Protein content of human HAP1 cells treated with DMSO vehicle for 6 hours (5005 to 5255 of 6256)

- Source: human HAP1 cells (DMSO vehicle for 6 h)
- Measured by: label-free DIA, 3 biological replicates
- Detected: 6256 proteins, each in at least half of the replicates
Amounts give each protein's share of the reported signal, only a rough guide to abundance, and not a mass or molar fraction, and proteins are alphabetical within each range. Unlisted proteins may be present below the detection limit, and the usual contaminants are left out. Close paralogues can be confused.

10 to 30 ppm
gene,protein
ABCD1,ATP-binding cassette sub-family D member 1
ACTR8,Actin-related protein 8
AFAP1,Actin filament-associated protein 1
AGRN,Agrin
AKIRIN2/AKIRIN1,Akirin-2
AMDHD2,N-acetylglucosamine-6-phosphate deacetylase
ANKRD40,Ankyrin repeat domain-containing protein 40
ARL15,ADP-ribosylation factor-like protein 15
ASL,Argininosuccinate lyase
ATG13,Autophagy-related protein 13
ATG2B,Autophagy-related protein 2 homolog B
ATP9A,Probable phospholipid-transporting ATPase IIA
ATXN3,Ataxin-3
BAK1,Bcl-2 homologous antagonist/killer
BAP1,Ubiquitin carboxyl-terminal hydrolase BAP1
BID,BH3-interacting domain death agonist
BIN3,Bridging integrator 3
BIRC2,Baculoviral IAP repeat-containing protein 2
BLOC1S1,Biogenesis of lysosome-related organelles complex 1 subunit 1
BOD1,Biorientation of chromosomes in cell division protein 1
BORCS5,BLOC-1-related complex subunit 5
BPHL,Serine hydrolase BPHL
BRPF1,Peregrin
CC2D1B,Coiled-coil and C2 domain-containing protein 1B
CD99,CD99 antigen
CDAN1,Codanin-1
CDC6,Cell division control protein 6 homolog
CDH10,Cadherin-10
CEBPB,CCAAT/enhancer-binding protein beta
CEMIP2,Cell surface hyaluronidase CEMIP2
CEP250,Centrosome-associated protein CEP250
CFAP36,Cilia- and flagella-associated protein 36
CHDH,"Choline dehydrogenase, mitochondrial"
CHML,Rab proteins geranylgeranyltransferase component A 2
CHST14,Carbohydrate sulfotransferase 14
CIP2A,Protein CIP2A
CLTCL1,Clathrin heavy chain 2
CNOT4,CCR4-NOT transcription complex subunit 4
COA1,Cytochrome c oxidase assembly factor 1 homolog
COQ5,"2-methoxy-6-polyprenyl-1,4-benzoquinol methylase, mitochondrial"
COQ7,"NADPH-dependent 3-demethoxyubiquinone 3-hydroxylase, mitochondrial"
COQ8B,"Atypical kinase COQ8B, mitochondrial"
CORO2A,Coronin-2A
CPAP,Centrosomal P4.1-associated protein
CPNE7,Copine-7
CRAT,Carnitine O-acetyltransferase
CREBBP,CREB-binding protein
CRLF3,Cytokine receptor-like factor 3
CYBC1,Cytochrome b-245 chaperone 1
D2HGDH,"D-2-hydroxyglutarate dehydrogenase, mitochondrial"
DCAF11,DDB1- and CUL4-associated factor 11
DCUN1D4,DCN1-like protein 4
DDX12P/DDX11/DDX11L8,Putative ATP-dependent DNA helicase DDX12
DHRS1,Dehydrogenase/reductase SDR family member 1
DHRS13,Dehydrogenase/reductase SDR family member 13
DHRS7B,Dehydrogenase/reductase SDR family member 7B
DNAJC1,DnaJ homolog subfamily C member 1
DNAJC30,"DnaJ homolog subfamily C member 30, mitochondrial"
DNTTIP1,Deoxynucleotidyltransferase terminal-interacting protein 1
DOP1B,Protein DOP1B
DPP8,Dipeptidyl peptidase 8
DPY19L1/DPY19L2,Protein C-mannosyl-transferase DPY19L1
DVL1P1/DVL1,Putative segment polarity protein dishevelled homolog DVL1P1
ECE1,Endothelin-converting enzyme 1
EDEM3,ER degradation-enhancing alpha-mannosidase-like protein 3
EHBP1,EH domain-binding protein 1
ELP4,Elongator complex protein 4
ELP6,Elongator complex protein 6
ERBIN/LRRC7,Erbin
ERGIC2,Endoplasmic reticulum-Golgi intermediate compartment protein 2
ETFRF1,Electron transfer flavoprotein regulatory factor 1
EXD2,Exonuclease 3'-5' domain-containing protein 2
EXOG,"Nuclease EXOG, mitochondrial"
FAM117B,Protein FAM117B
FAM120B,Constitutive coactivator of peroxisome proliferator-activated receptor gamma
FAM234A,Protein FAM234A
FAM83H,Protein FAM83H
FARS2,"Phenylalanine--tRNA ligase, mitochondrial"
FBLN1,Fibulin-1
FBXL18,F-box/LRR-repeat protein 18
FBXO11,F-box only protein 11
FBXO2,F-box only protein 2
FBXO4,F-box only protein 4
FLCN,Folliculin
GABARAPL1,Gamma-aminobutyric acid receptor-associated protein-like 1
GCA,Grancalcin
GCAT,"2-amino-3-ketobutyrate coenzyme A ligase, mitochondrial"
GCH1,GTP cyclohydrolase 1
GDAP2,Ganglioside-induced differentiation-associated protein 2
GDPD1,Lysophospholipase D GDPD1
GET1,Guided entry of tail-anchored proteins factor 1
GGA3,ADP-ribosylation factor-binding protein GGA3
GLRX,Glutaredoxin-1
GORASP1,Golgi reassembly-stacking protein 1
GPAT4,Glycerol-3-phosphate acyltransferase 4
GPATCH11,G patch domain-containing protein 11
GPBP1,Vasculin
GTPBP6,Putative GTP-binding protein 6
HARS2,"Histidine--tRNA ligase, mitochondrial"
HAUS7,HAUS augmin-like complex subunit 7
HDAC3,Histone deacetylase 3
HDHD3,Haloacid dehalogenase-like hydrolase domain-containing protein 3
HEATR6,HEAT repeat-containing protein 6
HELZ,Probable helicase with zinc finger domain
HMGN3,High mobility group nucleosome-binding domain-containing protein 3
HOMER3,Homer protein homolog 3
HOXB4,Homeobox protein Hox-B4
HPSE,Heparanase
HSCB,Iron-sulfur cluster co-chaperone protein HscB
HSPA12A,Heat shock 70 kDa protein 12A
HSPA13,Heat shock 70 kDa protein 13
IFT56,Intraflagellar transport protein 56
IMPACT,Protein IMPACT
INPP4A,Inositol polyphosphate-4-phosphatase type I A
INSR,Insulin receptor
IP6K1,Inositol hexakisphosphate kinase 1
IREB2,Iron-responsive element-binding protein 2
ITGB5,Integrin beta-5
JMY,Junction-mediating and -regulatory protein
KBTBD2,Kelch repeat and BTB domain-containing protein 2
KCTD1,BTB/POZ domain-containing protein KCTD1
KDM4B,Lysine-specific demethylase 4B
KIF18A,Kinesin-like protein KIF18A
KIF21A,Kinesin-like protein KIF21A
KLHDC2,Kelch domain-containing protein 2
LIG4,DNA ligase 4
LIN9,Protein lin-9 homolog
LYSMD1/LYSMD2,LysM and putative peptidoglycan-binding domain-containing protein 1
MANEA,"Glycoprotein endo-alpha-1,2-mannosidase"
MAU2,MAU2 chromatid cohesion factor homolog
MBD1,Methyl-CpG-binding domain protein 1
MBOAT2,Membrane-bound glycerophospholipid O-acyltransferase 2
MCRIP2,MAPK regulated corepressor interacting protein 2
MCUR1,Mitochondrial calcium uniporter regulator 1
MDP1,Magnesium-dependent phosphatase 1
MED22,Mediator of RNA polymerase II transcription subunit 22
MED30,Mediator of RNA polymerase II transcription subunit 30
MICALL1,MICAL-like protein 1
MICU2,"Calcium uptake protein 2, mitochondrial"
MITD1,MIT domain-containing protein 1
MON1B,Vacuolar fusion protein MON1 homolog B
MPV17,Mitochondrial inner membrane protein Mpv17
MRNIP,MRN complex-interacting protein
MRPL33,Large ribosomal subunit protein bL33m
MTMR14,"Phosphatidylinositol-3,5-bisphosphate 3-phosphatase MTMR14"
MTMR9,Myotubularin-related protein 9
MTO1,"5-taurinomethyluridine-[tRNA] synthase subunit MTO1, mitochondrial"
MYO18A,Unconventional myosin-XVIIIa
MYO1E,Unconventional myosin-Ie
NAV1,Neuron navigator 1
NDRG2,Protein NDRG2
NEIL2,Endonuclease 8-like 2
NHSL3,NHS-like protein 3
NOVA2/NOVA1,RNA-binding protein Nova-2
NUFIP1,FMR1-interacting protein NUFIP1
NUP42,Nucleoporin NUP42
ODF2,Outer dense fiber protein 2
ODR4,Protein odr-4 homolog
OS9,Protein OS-9
OTUD5,OTU domain-containing protein 5
PALS1,Protein PALS1
PAPOLG,Poly(A) polymerase gamma
PCIF1,mRNA (2'-O-methyladenosine-N(6)-)-methyltransferase
PDK1,"[Pyruvate dehydrogenase (acetyl-transferring)] kinase isozyme 1, mitochondrial"
PER3,Period circadian protein homolog 3
PEX16,Peroxisomal membrane protein PEX16
PGS1,"CDP-diacylglycerol--glycerol-3-phosphate 3-phosphatidyltransferase, mitochondrial"
PIBF1,Progesterone-induced-blocking factor 1
PIGG,"GPI ethanolamine phosphate transferase 2, catalytic subunit"
PIP4P1,"Type 1 phosphatidylinositol 4,5-bisphosphate 4-phosphatase"
PMS2,Mismatch repair endonuclease PMS2
POLR2M,DNA-directed RNA polymerase II subunit GRINL1A
PPP1R35,Protein phosphatase 1 regulatory subunit 35
PPP3CC,Serine/threonine-protein phosphatase 2B catalytic subunit gamma isoform
PPP6R2,Serine/threonine-protein phosphatase 6 regulatory subunit 2
PRMT6,Protein arginine N-methyltransferase 6
PTS,6-pyruvoyl tetrahydrobiopterin synthase
PTTG1IP,Pituitary tumor-transforming gene 1 protein-interacting protein
PURB,Transcriptional regulator protein Pur-beta
R3HCC1,R3H and coiled-coil domain-containing protein 1
RAB28,Ras-related protein Rab-28
RABAC1,Prenylated Rab acceptor protein 1
RAPGEF1,Rap guanine nucleotide exchange factor 1
RBM15B,Putative RNA-binding protein 15B
RCOR2,REST corepressor 2
RCOR3,REST corepressor 3
RETREG3,Reticulophagy regulator 3
RHPN2,Rhophilin-2
RNF181,E3 ubiquitin-protein ligase RNF181
RNF25,E3 ubiquitin-protein ligase RNF25
RPP40,Ribonuclease P protein subunit p40
RSPRY1,RING finger and SPRY domain-containing protein 1
RTN2,Reticulon-2
RXRA,Retinoic acid receptor RXR-alpha
SCRN3,Secernin-3
SDR39U1,Epimerase family protein SDR39U1
SENP8,Sentrin-specific protease 8
SETD1A,Histone-lysine N-methyltransferase SETD1A
SGSH,N-sulphoglucosamine sulphohydrolase
SIN3B,Paired amphipathic helix protein Sin3b
SLC15A4,Solute carrier family 15 member 4
SLC30A1,Proton-coupled zinc antiporter SLC30A1
SLC35E1,Solute carrier family 35 member E1
SLC6A8,Sodium- and chloride-dependent creatine transporter 1
SMARCAL1,SWI/SNF-related matrix-associated actin-dependent regulator of chromatin subfamily A-like protein 1
SMG7,Nonsense-mediated mRNA decay factor SMG7
SNX8,Sorting nexin-8
SOCS2,Suppressor of cytokine signaling 2
SP3,Transcription factor Sp3
SPATS2L,SPATS2-like protein
SPC24,Kinetochore protein Spc24
SPECC1,Cytospin-B
STX17,Syntaxin-17
SUN2,SUN domain-containing protein 2
SUPT20H,Transcription factor SPT20 homolog
SUPT7L,STAGA complex 65 subunit gamma
SYF2,Pre-mRNA-splicing factor SYF2
TAOK2,Serine/threonine-protein kinase TAO2
TAP1,Antigen peptide transporter 1
TARBP1,tRNA (guanosine(18)-2'-O)-methyltransferase TARBP1
TARS3,"Threonine--tRNA ligase 2, cytoplasmic"
TBC1D17,TBC1 domain family member 17
TFDP1,Transcription factor Dp-1
THEM4,Acyl-coenzyme A thioesterase THEM4
TIMM17A,Mitochondrial import inner membrane translocase subunit Tim17-A
TMEM126B,"Complex I assembly factor TMEM126B, mitochondrial"
TMEM184C,Transmembrane protein 184C
TMEM201,Transmembrane protein 201
TRAF6,TNF receptor-associated factor 6
TRIM47,E3 ubiquitin-protein ligase TRIM47
TRIQK,Triple QxxK/R motif-containing protein
TRMU,Mitochondrial tRNA-specific 2-thiouridylase 1
TXNRD2,"Thioredoxin reductase 2, mitochondrial"
TYW1,S-adenosyl-L-methionine-dependent tRNA 4-demethylwyosine synthase TYW1
UBL7,Ubiquitin-like protein 7
USP34,Ubiquitin carboxyl-terminal hydrolase 34
VPS13A,Intermembrane lipid transfer protein VPS13A
VRK3,Serine/threonine-protein kinase VRK3
WAC,WW domain-containing adapter protein with coiled-coil
WDR45,WD repeat domain phosphoinositide-interacting protein 4
WDR91,WD repeat-containing protein 91
WRNIP1,ATPase WRNIP1
ZBTB33,Transcriptional regulator Kaiso
ZC3H8,Zinc finger CCCH domain-containing protein 8
ZDHHC20,Palmitoyltransferase ZDHHC20
ZEB1,Zinc finger E-box-binding homeobox 1
ZFP91,E3 ubiquitin-protein ligase ZFP91
ZHX2/ZHX3,Zinc fingers and homeoboxes protein 2
ZNF687,Zinc finger protein 687
ZP2,Zona pellucida sperm-binding protein 2
ZZEF1,Zinc finger ZZ-type and EF-hand domain-containing protein 1